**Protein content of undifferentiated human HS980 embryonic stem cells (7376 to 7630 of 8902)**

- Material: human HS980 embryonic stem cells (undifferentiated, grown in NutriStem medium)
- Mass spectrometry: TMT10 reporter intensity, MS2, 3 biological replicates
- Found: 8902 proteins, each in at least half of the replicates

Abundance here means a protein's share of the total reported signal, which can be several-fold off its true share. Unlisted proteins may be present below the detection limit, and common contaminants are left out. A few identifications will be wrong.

| gene | share (ppm) |
| --- | --- |
| MTFR2 | 7.8 |
| EPSTI1 | 7.8 |
| CENPVL3/CENPVL2/CENPVL1 | 7.8 |
| WDR25 | 7.8 |
| ATP6V1C2 | 7.7 |
| PSG5/PSG7/PSG4 | 7.7 |
| THBS4 | 7.7 |
| YY1AP1 | 7.7 |
| ZNF618 | 7.7 |
| ZFP64 | 7.7 |
| BRMS1 | 7.7 |
| OXSM | 7.7 |
| CLDN10 | 7.7 |
| SLC25A10 | 7.7 |
| PCDHB5 | 7.7 |
| SNRNP48 | 7.7 |
| VMA22 | 7.7 |
| NFYA | 7.7 |
| GRB10 | 7.7 |
| LAMA2 | 7.7 |
| CASP4 | 7.7 |
| RBM4B | 7.6 |
| AP5B1 | 7.6 |
| TMEM119 | 7.6 |
| KDM1B | 7.6 |
| CCNDBP1 | 7.6 |
| CCDC138 | 7.6 |
| ST6GAL1 | 7.6 |
| DPP8 | 7.6 |
| TUSC2 | 7.6 |
| TAF1B | 7.6 |
| COL9A3 | 7.6 |
| RNF168 | 7.6 |
| HSPBAP1 | 7.6 |
| ATRIP | 7.6 |
| ZNF655 | 7.6 |
| MED9 | 7.5 |
| BTBD10 | 7.5 |
| ADAMTS12 | 7.5 |
| SLC19A2 | 7.5 |
| ZNF408 | 7.5 |
| GON7 | 7.5 |
| RTN2 | 7.5 |
| CASP10 | 7.5 |
| TMEM38B | 7.5 |
| SERPINB5 | 7.5 |
| MTCL3 | 7.5 |
| SPARCL1 | 7.4 |
| SFXN5 | 7.4 |
| TRAF5 | 7.4 |
| ZNF654 | 7.4 |
| KAT6B | 7.4 |
| VGLL1 | 7.4 |
| ZGRF1 | 7.4 |
| RNASEH1 | 7.4 |
| PRKCE | 7.4 |
| IFRD2 | 7.4 |
| LIMK1 | 7.4 |
| NKIRAS1 | 7.4 |
| AKR1C3/AKR1C4 | 7.4 |
| IGDCC4 | 7.4 |
| MED13 | 7.4 |
| LRRC14 | 7.4 |
| TAF12 | 7.4 |
| RAC3 | 7.4 |
| MKNK1 | 7.4 |
| CRIPTO/CRIPTO3 | 7.4 |
| TAF9 | 7.4 |
| MIPOL1 | 7.4 |
| ABCB8 | 7.3 |
| ISOC2 | 7.3 |
| DIPK1A | 7.3 |
| UBE2E1 | 7.3 |
| CAMKK1 | 7.3 |
| EVL | 7.3 |
| MRGPRF | 7.3 |
| MARVELD3 | 7.3 |
| TAF1C | 7.3 |
| MCFD2 | 7.3 |
| NPTX2 | 7.3 |
| DNLZ | 7.3 |
| IQCB1 | 7.3 |
| CIAO2B | 7.3 |
| RBMS3 | 7.3 |
| SIAE | 7.3 |
| APOBEC3C | 7.2 |
| GPRC5A | 7.2 |
| BAHD1 | 7.2 |
| GREM2 | 7.2 |
| GPATCH2 | 7.2 |
| RAB29 | 7.2 |
| KLHL22 | 7.2 |
| ZDHHC18 | 7.2 |
| SH2B2 | 7.2 |
| BCL7A | 7.2 |
| SOD3 | 7.2 |
| EFCAB14 | 7.2 |
| ABHD6 | 7.2 |
| LIN37 | 7.2 |
| ZNF800 | 7.2 |
| IPPK | 7.2 |
| KLHL36 | 7.1 |
| SOS2 | 7.1 |
| MT-ND5 | 7.1 |
| ARHGAP8 | 7.1 |
| MAPKAPK5 | 7.1 |
| DACT1 | 7.1 |
| WNT6 | 7.1 |
| ZSCAN25 | 7.1 |
| CEP68 | 7.1 |
| CLIC6 | 7.1 |
| MAPT | 7.1 |
| ARHGEF9 | 7.1 |
| POMGNT2 | 7.1 |
| TMEM68 | 7.1 |
| MED19 | 7.1 |
| CARS | 7.1 |
| ZNF737 | 7.1 |
| ETAA1 | 7.1 |
| TMEM131L | 7.1 |
| LIN54 | 7 |
| DKK3 | 7 |
| DUS1L | 7 |
| UCK1 | 7 |
| NME7 | 7 |
| ZNF701 | 7 |
| STC2 | 7 |
| FAM135A | 6.9 |
| MFSD11 | 6.9 |
| NAPB | 6.9 |
| FIGNL2 | 6.9 |
| STRADA | 6.9 |
| TSPYL2 | 6.9 |
| RASA4/RASA4B | 6.9 |
| FOSL1 | 6.9 |
| SLC7A11 | 6.9 |
| ALG3 | 6.9 |
| ZDHHC7 | 6.9 |
| THSD4 | 6.9 |
| HACE1 | 6.9 |
| FASTKD3 | 6.9 |
| YBX2 | 6.9 |
| COQ4 | 6.9 |
| CCDC92 | 6.9 |
| NR6A1 | 6.9 |
| NCOA1 | 6.9 |
| MTUS2 | 6.9 |
| UBE3B | 6.8 |
| PFKFB4 | 6.8 |
| RNF13 | 6.8 |
| C5orf24 | 6.8 |
| ARL13B | 6.8 |
| POMGNT1 | 6.8 |
| AGO3 | 6.8 |
| PIAS2 | 6.8 |
| MARF1 | 6.8 |
| CASP9 | 6.8 |
| BBLN | 6.8 |
| TIMP1 | 6.8 |
| AGMAT | 6.8 |
| RGN | 6.8 |
| MED17 | 6.8 |
| GALNT16 | 6.8 |
| KAT6A | 6.8 |
| LRP10 | 6.8 |
| MRPL33 | 6.8 |
| CIB1 | 6.8 |
| SNAPC5 | 6.8 |
| DYNLT2B | 6.8 |
| CEP63 | 6.7 |
| CBX8 | 6.7 |
| TGIF2 | 6.7 |
| DTWD2 | 6.7 |
| LIN9 | 6.7 |
| IFT70B/IFT70A | 6.7 |
| SYDE2 | 6.7 |
| RASSF1 | 6.7 |
| DHRS11 | 6.7 |
| ZBTB34 | 6.7 |
| ZC3H3 | 6.7 |
| CXXC5 | 6.7 |
| NXT2 | 6.7 |
| KCTD14 | 6.7 |
| NDUFA3 | 6.6 |
| ZNF589 | 6.6 |
| TYSND1 | 6.6 |
| GPR143 | 6.6 |
| pk | 6.6 |
| UVSSA | 6.6 |
| H2BC19P/H2BC20P | 6.6 |
| MRPS21 | 6.6 |
| CDH6 | 6.6 |
| KDM8 | 6.6 |
| UPF3A | 6.6 |
| CGRRF1 | 6.6 |
| FANCG | 6.6 |
| CAV2 | 6.6 |
| ROMO1 | 6.6 |
| PPTC7 | 6.6 |
| CELSR1 | 6.6 |
| GPAM | 6.6 |
| CCDC127 | 6.6 |
| CYP4F22 | 6.6 |
| ENTPD6 | 6.6 |
| ZSCAN21 | 6.6 |
| TAF8 | 6.6 |
| NPRL2 | 6.6 |
| SYT2 | 6.6 |
| SFXN4 | 6.6 |
| MANEA | 6.5 |
| RP9 | 6.5 |
| CHN1 | 6.5 |
| VAMP2 | 6.5 |
| ENKD1 | 6.5 |
| PRKD3 | 6.5 |
| MBOAT2 | 6.5 |
| SLC41A3 | 6.5 |
| SARM1 | 6.5 |
| RNF187 | 6.5 |
| TTC17 | 6.5 |
| SLC1A1 | 6.5 |
| B4GALT1 | 6.5 |
| ZFP62 | 6.5 |
| POLR1H | 6.5 |
| WDR54 | 6.5 |
| SCHIP1/IQCJ-SCHIP1 | 6.5 |
| TAP2 | 6.5 |
| ZCCHC7 | 6.4 |
| TMT1B | 6.4 |
| COMMD5 | 6.4 |
| TARBP1 | 6.4 |
| NDEL1 | 6.4 |
| AP4S1 | 6.4 |
| GALNT14 | 6.4 |
| USP46 | 6.4 |
| KLC3 | 6.4 |
| CTNNA2 | 6.4 |
| SLC26A2 | 6.4 |
| ALKBH6 | 6.4 |
| PPM1L | 6.4 |
| MIER2 | 6.4 |
| ZMAT3 | 6.4 |
| SLC2A10 | 6.4 |
| PISD | 6.4 |
| ZNF518A | 6.4 |
| SLC25A23 | 6.4 |
| KATNBL1 | 6.3 |
| PCLAF | 6.3 |
| HAL | 6.3 |
| LOXL1 | 6.3 |
| MPDU1 | 6.3 |
| DGAT1 | 6.3 |
| PRDM10 | 6.3 |
| E2F6 | 6.3 |
| IFT52 | 6.3 |